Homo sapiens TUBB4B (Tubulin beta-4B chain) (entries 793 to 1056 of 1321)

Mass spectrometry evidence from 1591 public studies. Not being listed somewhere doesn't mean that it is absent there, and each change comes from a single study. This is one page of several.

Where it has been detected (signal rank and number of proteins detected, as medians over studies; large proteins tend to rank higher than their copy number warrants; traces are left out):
• iPSC-derived neural stem cells; rank 940 of 1500 (1 study)
• SNU-423 cells; rank 2000 of 6600 (1 study)
• mesangial cells; rank 2000 of 6800 (1 study)
• SW1710 cells; rank 1300 of 2500 (1 study)
• pericytes; rank 2000 of 6500 (1 study)
• iPSC-derived neural stem cells (Homo sapiens with Dengue virus); rank 1000 of 1500 (1 study)
• giant cell tumor of bone cells; rank 2200 of 7000 (1 study)
• low-grade serous ovarian cancer cells; rank 1600 of 3400 (1 study)
• HBLAK cells; rank 1400 of 2400 (1 study)
• NLF cells; rank 1700 of 3600 (1 study)
• U1 cells (Homo sapiens with Human immunodeficiency virus 1); rank 2300 of 6400 (1 study)
• MCF7 and T47D cells; rank 2500 of 7400 (1 study)
• K029A cells; rank 2600 of 6600 (1 study)
• NBL-S cells; rank 2000 of 3900 (1 study)
• skull; rank 1900 of 3300 (1 study)
• HFFF2 cells (Homo sapiens with Human betaherpesvirus 5); rank 2900 of 6800 (1 study)
• SNU-C5 cells (Homo sapiens with Escherichia coli); rank 3400 of 9100 (1 study)
• HFFF2 cells; rank 3000 of 6700 (1 study)
• SNU-C5 cells; rank 3300 of 8000 (1 study)
• iPSC-derived cardioids; rank 2600 of 4600 (1 study)
• osteosarcoma cells; rank 3300 of 7100 (1 study)
• osteoblasts; rank 3400 of 7100 (1 study)
• 1BR3-hTERT cells; rank 3700 of 7400 (1 study)
• iPSC-derived neuronal cells; rank 3900 of 7600 (1 study)
• ovarian clear cell carcinoma cells; rank 3800 of 6100 (1 study)

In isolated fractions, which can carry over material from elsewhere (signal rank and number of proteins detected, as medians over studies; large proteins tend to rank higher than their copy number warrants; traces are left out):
• rhabdomyosarcoma cells, membranes; rank 1 of 4500 (1 study)
• cerebral cortex, insoluble fraction; rank 1 of 1200 (1 study)
• myoblasts, membranes; rank 2 of 3000 (1 study)
• BEAS-2B cells, cytoplasm; rank 3 of 3800 (1 study)
• engineered vascular tissue, soluble extract; rank 5 of 8100 (1 study)
• naive pluripotent stem cells, chromatin; rank 5 of 5600 (1 study)
• IMR-90 cells, soluble fraction; rank 6 of 7100 (1 study)
• HT-1197 cells, amyloid fraction; rank 3 of 1500 (1 study)
• BEL-1 cells, cell surface; rank 4 of 2300 (1 study)
• neuroblastoma xenograft, plasma membrane; rank 6 of 4300 (1 study)
• RS4;11 cells, cell surface; rank 5 of 2600 (1 study)
• JEG-3 cells, extracellular vesicles; rank 4 of 1600 (1 study)
• fetal cortex cerebroids, insoluble extracellular matrix fraction; rank 5 of 2500 (1 study)
• ARH-77 cells, cell surface; rank 5 of 2500 (1 study)
• HEK293 cells, cytosol; rank 6 of 3500 (1 study)
• MDS-L cells, nucleus; rank 5 of 2400 (1 study)
• SHEP21N cells, membranes; rank 6 of 3200 (1 study)
• KOPN-8 cells, cell surface; rank 5 of 2100 (1 study)
• KE-37 cells, centrosomes; rank 6 of 3000 (1 study)
• trophectoderm stem cells, nanovesicles; rank 5 of 2100 (1 study)
• U2OS cells, microtubule-enriched residue; rank 6 of 2800 (1 study)
• BV-173 cells, cell surface; rank 6 of 2500 (1 study)
• HEK293 cells, soluble fraction; rank 8 of 4200 (1 study)
• parietal cortex, extracellular matrix; rank 3 of 590 (1 study)
• EBV B lymphoblastoid cells, cell surface; rank 7 of 2700 (1 study)
• hippocampus, extracellular vesicles; rank 4 of 870 (1 study)
• cerebral cortex, synaptosomes; rank 4 of 840 (1 study)
• RPMI 8226 cells, cell surface; rank 8 of 2900 (2 studies, 7 to 8)
• brain, extracellular matrix; rank 5 of 1200 (1 study)
• HEK293T cells, FUS droplets; rank 7 of 2400 (1 study)
• KG-1a cells, SMA-resistant membranes; rank 8 of 2700 (1 study)
• U2OS cells, SDS-insoluble fraction; rank 5 of 1000 (1 study)
• SEM cells, cell surface; rank 8 of 2400 (1 study)
• MIHA cells, extracellular vesicles; rank 7 of 1800 (1 study)
• TOM-1 cells, cell surface; rank 8 of 2300 (1 study)
• HEK293F cells, cytosol; rank 9 of 2900 (1 study)
• engineered vascular tissue, ECM-enriched extract (guanidine); rank 15 of 7800 (1 study)
• fetal cortex cerebroids, soluble ECM fraction; rank 9 of 2800 (1 study)
• spinal cord, insoluble fraction; rank 5 of 690 (1 study)
• fibroblasts, cytosol; rank 16 of 6100 (1 study)
• fibroblasts, cytosol (Homo sapiens with Murine respirovirus); rank 16 of 5900 (1 study)
• MIA PaCa-2 cells, soluble fraction; rank 10 of 2000 (1 study)
• AGS cells, extracellular vesicles (Homo sapiens with Helicobacter pylori); rank 9 of 1600 (1 study)
• apoptotic bodies, extracellular vesicles; rank 11 of 2200 (1 study)
• HD-MB03 cells, nucleus; rank 11 of 2200 (1 study)
• LAPC-4 cells, extracellular vesicles; rank 18 of 5600 (1 study)
• caudate nucleus, extracellular vesicles; rank 7 of 840 (1 study)
• 16HBE14o- cells, microvesicles; rank 15 of 3800 (1 study)
• prefrontal cortex, extracellular vesicles; rank 7 of 820 (1 study)
• L363 cells, cell surface; rank 14 of 3000 (1 study)
• BEAS-2B cells, nucleus; rank 16 of 3600 (1 study)
• middle frontal gyrus, membranes; rank 11 of 1700 (1 study)
• REH cells, cell surface; rank 13 of 2300 (1 study)
• Expi293F cells, extracellular vesicles; rank 15 of 2900 (1 study)
• SUP-B15 cells, cell surface; rank 14 of 2300 (1 study)
• frontal cortex, extracellular matrix; rank 9 of 900 (1 study)
• hippocampus, extracellular matrix; rank 7 of 500 (1 study)
• AMO-1 cells, cell surface; rank 16 of 2400 (2 studies, 5 to 28)
• Jurkat cells, SMA-resistant membranes; rank 13 of 1500 (1 study)
• MOLM-14 cells, extracellular vesicles; rank 18 of 2800 (1 study)
• SH-SY5Y cells, cell surface; rank 17 of 2300 (1 study)
• AC16 cells, extracellular vesicles; rank 16 of 2000 (1 study)
• MHCC97L cells, extracellular vesicles; rank 14 of 1500 (1 study)
• AGS cells, extracellular vesicles; rank 14 of 1400 (1 study)
• placental mesenchymal stromal cells, extracellular vesicles; rank 11 of 880 (1 study)
• trophectoderm stem cells, extracellular vesicles; rank 18 of 2300 (1 study)
• retina, extracellular vesicles; rank 14 of 1300 (1 study)
• MDA-MB-231 cells, sheddome supernatant; rank 18 of 2100 (1 study)
• prostate cancer cells, culture medium; rank 24 of 3600 (2 studies, 20 to 29)
• 16HBE14o- cells, microvesicles (Homo sapiens with Mycobacteroides abscessus); rank 28 of 4500 (1 study)
• MHCCLM3 cells, extracellular vesicles; rank 16 of 1500 (1 study)
• MT-2 cells, culture medium (Homo sapiens with human T-lymphotropic virus 1); rank 12 of 830 (1 study)
• JEG-3 cells, extracellular vesicles (Homo sapiens with Zika virus); rank 17 of 1600 (1 study)
• MDA-MB-468 cells, culture medium; rank 21 of 2400 (1 study)
• seminal plasma, extracellular vesicles; rank 21 of 2200 (1 study)
• lung fibroblasts, extracellular matrix; rank 13 of 850 (1 study)
• NCCIT cells, membranes; rank 26 of 3400 (1 study)
• cerebral cortex, microvessels; rank 35 of 6100 (1 study)
• virions (Zaire ebolavirus with Homo sapiens); rank 26 of 3300 (1 study)
• H1975 cells, culture medium; rank 16 of 1200 (1 study)
• MIA PaCa-2 cells, cell surface; rank 17 of 1300 (1 study)
• fibroblasts, mitochondria-enriched membranes; rank 26 of 3100 (1 study)
• MEG-01 cells, secretome; rank 23 of 2300 (1 study)
• MDA-MB-231 cells, exosomes; rank 11 of 530 (1 study)
• SK-OV-3 cells, extracellular vesicles; rank 17 of 1200 (1 study)
• fetal cortex cerebroids, cellular CHAPS-soluble fraction; rank 26 of 2700 (1 study)
• U937 cells, culture medium; rank 23 of 2100 (1 study)
• breast adipose tissue, extracellular vesicles; rank 24 of 2300 (1 study)
• C91/PL cells, virions (Homo sapiens with Human T-lymphotropic virus 1); rank 23 of 2100 (1 study)
• SH-SY5Y cells, extracellular neuromelanin-like granules; rank 22 of 1900 (1 study)
• spinal cord, synaptoneurosomes; rank 38 of 5500 (1 study)
• subventricular zone, extracellular matrix; rank 14 of 700 (1 study)
• MRC-5 cells, membranes; rank 23 of 1800 (2 studies, 2 to 44)
• HPDE6-C7 cells, cell-derived extracellular matrix; rank 13 of 570 (1 study)
• H2228 cells, culture medium; rank 20 of 1300 (1 study)
• U2OS cells, mitochondria-enriched membranes; rank 35 of 3900 (1 study)
• neuroblastoma tumoroids, culture medium; rank 21 of 1200 (1 study)
• brain microvascular endothelial cells, extracellular vesicles; rank 24 of 1500 (3 studies, 15 to 27)
• H1703 cells, culture medium; rank 21 of 1100 (1 study)
• pancreatic cancer cell lines, cell surface; rank 40 of 3600 (1 study)
• MCF-7 cells, extracellular vesicles; rank 30 of 2000 (3 studies, 22 to 53)
• THP-1 macrophages, lipid droplets; rank 27 of 1600 (1 study)
• HCT116 cells, nucleus; rank 44 of 4100 (2 studies, 26 to 62)
• substantia nigra, neuromelanin granules; rank 29 of 1800 (1 study)
• umbilical vein endothelial cells, mitochondria (Homo sapiens with Acinetobacter baumannii); rank 35 of 2600 (1 study)
• H69AR cells, membranes; rank 20 of 830 (1 study)
• HUVEC, extracellular vesicles (Homo sapiens with Zika virus); rank 18 of 660 (1 study)
• SW480 cells, extracellular vesicles; rank 28 of 1600 (2 studies, 26 to 31)
• HEK293T cells, extracellular vesicles; rank 35 of 2300 (4 studies, 15 to 420)
• Caco-2 cells, culture medium; rank 33 of 2100 (2 studies, 18 to 48)
• HCT116 cells, extracellular vesicles; rank 26 of 1200 (2 studies, 22 to 30)
• BJ fibroblasts, protein aggregates; rank 29 of 1500 (1 study)
• pancreatic ductal adenocarcinoma cells, secretome; rank 42 of 3100 (1 study)
• frontal cortex, high-speed pellet; rank 25 of 1100 (1 study)
• SUM159PT cells, lipid droplets; rank 19 of 620 (1 study)
• brain microvascular endothelial cells, extracellular vesicles (Homo sapiens with Escherichia coli); rank 27 of 1200 (1 study)
• MDA-MB-231 cells, cytosol; rank 51 of 4200 (1 study)
• H522 cells, culture medium; rank 28 of 1300 (1 study)
• brain tumor, extracellular matrix; rank 15 of 340 (1 study)
• myeloma plasma cells, cell surface; rank 38 of 2000 (1 study)
• prefrontal cortex, extracellular matrix; rank 16 of 350 (1 study)
• cerebellum, extracellular matrix; rank 17 of 390 (1 study)
• trophectoderm stem cells, cell surface; rank 28 of 1000 (1 study)
• breast cancer bone metastatic cells, Dact1 condensates; rank 30 of 1100 (1 study)
• K562 cells, mitochondria insoluble fraction; rank 48 of 2700 (1 study)
• COLO 205 cells, extracellular vesicles; rank 43 of 2100 (1 study)
• PANC-1 cells, cell surface; rank 36 of 1400 (1 study)
• Caco-2 cells, extracellular vesicles; rank 39 of 1700 (1 study)
• pancreatic cancer cell lines, culture medium; rank 40 of 1800 (1 study)
• aorta, anion exchange late peak; rank 33 of 1200 (1 study)
• HUVEC, extracellular matrix deposit; rank 40 of 1700 (1 study)
• pancreatic stellate cells, cell surface; rank 41 of 1800 (1 study)
• pancreatic stellate cells, culture medium; rank 45 of 2100 (1 study)
• platelets, extracellular vesicles; rank 28 of 810 (1 study)
• BxPC-3 cells, extracellular vesicles; rank 60 of 3600 (2 studies, 38 to 81)
• HT-29 cells, extracellular vesicles; rank 48 of 2300 (1 study)
• HL-60 cells, SMA-resistant membranes; rank 37 of 1400 (1 study)
• T128 cells, cell surface; rank 54 of 2800 (1 study)
• foreskin fibroblasts, cytoplasm; rank 83 of 5900 (1 study)
• A549 cells, culture medium; rank 58 of 2900 (2 studies, 53 to 64)
• MDA-MB-231 cells, extracellular vesicles; rank 42 of 1500 (6 studies, 21 to 92)
• LoVo cells, extracellular vesicles; rank 49 of 2000 (1 study)
• U2OS cells, mitochondrial membranes; rank 67 of 3600 (1 study)
• glomerulus, extracellular matrix-enriched fraction; rank 37 of 1100 (1 study)
• fibroblasts, mitochondria; rank 55 of 2300 (1 study)
• CD4+ T cells, extracellular vesicles; rank 36 of 1000 (1 study)
• HEK293 cells, mitochondria; rank 64 of 3100 (6 studies, 44 to 460)
• white matter, extracellular vesicles; rank 69 of 3500 (1 study)
• OE21 cells, culture medium; rank 42 of 1200 (1 study)
• J82 cells, extracellular matrix; rank 25 of 430 (1 study)
• SK-MEL-147 cells, extracellular vesicles; rank 27 of 500 (1 study)
• OMM2.5 cells, extracellular vesicles; rank 49 of 1600 (1 study)
• NALM-6 cells, SMA-resistant membranes; rank 30 of 580 (1 study)
• SW1573 cells, culture medium; rank 39 of 970 (1 study)
• HEK293T cells, microsomes; rank 100 of 6400 (1 study)
• HNSCC cell lines, culture medium; rank 69 of 3000 (1 study)
• aorta, anion exchange early peak; rank 44 of 1200 (1 study)
• salivary pellicle, 3-min pellicle; rank 27 of 440 (1 study)
• T-47D cells, extracellular vesicles; rank 34 of 690 (1 study)
• T cells, extracellular vesicles; rank 31 of 560 (1 study)
• MDA-MB-231 cells, nucleus; rank 91 of 4600 (1 study)
• pancreatic cancer cell lines, nucleus; rank 71 of 2800 (1 study)
• virions (Human betaherpesvirus 5 with Homo sapiens); rank 72 of 2800 (1 study)
• HEK293T cells, virus-like particles; rank 17 of 150 (1 study)
• KBM-7 cells, chromatin; rank 78 of 3200 (1 study)
• Ewing sarcoma xenograft tumors, plasma membrane (Homo sapiens with Mus musculus); rank 60 of 1800 (1 study)
• IMR-90 cells, insoluble fraction; rank 120 of 7300 (1 study)
• SUIT-2 cells, culture medium; rank 63 of 1900 (1 study)
• RL95-2 cells, extracellular vesicles; rank 56 of 1400 (1 study)
• HAP1 cells, mitochondria; rank 78 of 2700 (1 study)
• aorta, whole extract; rank 53 of 1200 (1 study)
• CD8+ T cell blasts, extracellular vesicles; rank 13 of 71 (1 study)
• MDA-MB-231 cells, cell surface; rank 33 of 450 (1 study)
• KU812 cells, RNA-binding proteome; rank 59 of 1400 (1 study)
• NBL-S cells, plasma membrane; rank 110 of 4800 (1 study)
• K562 cells, extracellular vesicles; rank 67 of 1700 (2 studies, 36 to 98)
• MCF10A cells, extracellular vesicles; rank 52 of 1000 (3 studies, 48 to 80)
• HCT116 cells, culture medium; rank 80 of 2400 (2 studies, 78 to 82)
• cerebral organoids, extracellular vesicles; rank 59 of 1300 (1 study)
• prefrontal cortex, large extracellular vesicles; rank 56 of 1100 (1 study)
• HEK293T cells, SDS-insoluble fraction; rank 29 of 280 (1 study)
• MDA-MB-231 cells, membranes; rank 120 of 4300 (1 study)
• HEK293F cells, microsomes; rank 100 of 3500 (1 study)
• umbilical vein endothelial cells, mitochondria; rank 96 of 2900 (1 study)
• 3D airway model, culture medium; rank 14 of 61 (1 study)
• pancreatic cancer stem cells, culture medium; rank 67 of 1400 (1 study)
• bronchial epithelial cells, mucus; rank 110 of 4000 (1 study)
• HPDE cells, culture medium; rank 80 of 2000 (1 study)
• frontal cortex, aggregate-depleted supernatant; rank 71 of 1500 (1 study)
• liver, RIPA-insoluble fraction; rank 72 of 1600 (1 study)
• NB-EBC1 cells, plasma membrane; rank 130 of 5000 (1 study)
• monocyte-derived macrophages, cell surface; rank 56 of 890 (1 study)
• HT-29 cells, culture medium; rank 87 of 2200 (1 study)
• MDA-MB-231 cells, culture medium; rank 84 of 2000 (3 studies, 35 to 310)
• bone marrow, extracellular vesicles; rank 58 of 950 (1 study)
• BLaER1 cells, chromatin; rank 130 of 4800 (1 study)
• HS-5 cells, culture medium; rank 83 of 1900 (1 study)
• HCA2 fibroblasts, cytosol; rank 33 of 300 (1 study)
• platelets, secretome; rank 84 of 1900 (1 study)
• iPSC-derived astrocytes, extracellular vesicles (Homo sapiens with JC polyomavirus); rank 120 of 3600 (1 study)
• LS1034 cells, culture medium; rank 150 of 5700 (1 study)
• Jurkat cells, extracellular vesicles; rank 110 of 3100 (2 studies, 27 to 190)
• HBEC3-KT cells, culture medium; rank 44 of 460 (1 study)
• pancreatic cancer cells, culture medium; rank 76 of 1300 (1 study)
• HCC4006 cells, culture medium; rank 61 of 850 (1 study)
• AsPC-1 cells, culture medium; rank 78 of 1300 (1 study)
• HUVEC, culture medium; rank 120 of 3100 (1 study)
• nasal epithelial cells, mucus; rank 140 of 4000 (1 study)
• iPSC-derived motor neurons, synaptosomes; rank 130 of 3300 (1 study)
• natural killer cells, extracellular vesicles; rank 58 of 700 (1 study)
• aortic valve, core matrisome extract; rank 60 of 740 (1 study)
• BxPC-3 cells, extracellular vesicles (Homo sapiens with Rattus norvegicus); rank 69 of 960 (1 study)
• NLF cells, plasma membrane; rank 150 of 4300 (1 study)
• Brodmann area 39 cortex, sarkosyl-insoluble fraction; rank 80 of 1200 (1 study)
• HEK293T cells, mitochondria; rank 120 of 2800 (2 studies, 73 to 170)
• HEK293 cells, polysome fractions 9-10; rank 120 of 2900 (1 study)
• H1650 cells, culture medium; rank 63 of 730 (1 study)
• T24 cells, extracellular matrix; rank 70 of 880 (1 study)
• SH-SY5Y cells, plasma membrane; rank 160 of 4600 (1 study)
• iPSC-derived astrocytes, extracellular vesicles; rank 150 of 3600 (1 study)
• HEK293 cells, polysome fractions 11-20; rank 120 of 2300 (1 study)
• HEK293F cells, cytoplasm; rank 190 of 5700 (1 study)
• vascular smooth muscle cells, extracellular vesicles; rank 120 of 2300 (2 studies, 39 to 210)
• lung scaffold, decellularized extracellular matrix; rank 57 of 480 (1 study)
• CD8+ T cells, extracellular vesicles; rank 63 of 580 (1 study)
• K562 cells, SMA-resistant membranes; rank 70 of 710 (1 study)
• Huh7 cells, polysomes; rank 84 of 990 (1 study)
• HEK293 cells, culture medium; rank 95 of 1300 (1 study)
• bronchial epithelial cells, apical secretome; rank 60 of 500 (1 study)
• LNCaP cells, extracellular vesicles; rank 170 of 3800 (1 study)
• H3255 cells, culture medium; rank 78 of 840 (1 study)
• Huh7 cells, polysomes (Homo sapiens with Poliovirus); rank 85 of 990 (1 study)
• kidney organoids, extracellular matrix; rank 160 of 3500 (1 study)
• aorta, heparin cation exchange peak; rank 120 of 1900 (1 study)
• Huh7 cells, polysomes (Homo sapiens with Zika virus); rank 85 of 960 (1 study)
• tumoroids, culture medium; rank 76 of 760 (1 study)
• Huh7 cells, polysomes (Homo sapiens with Dengue virus); rank 82 of 880 (1 study)
• N/TERT keratinocytes, cell surface; rank 150 of 2800 (1 study)
• brain, sarkosyl-insoluble fraction; rank 140 of 2500 (1 study)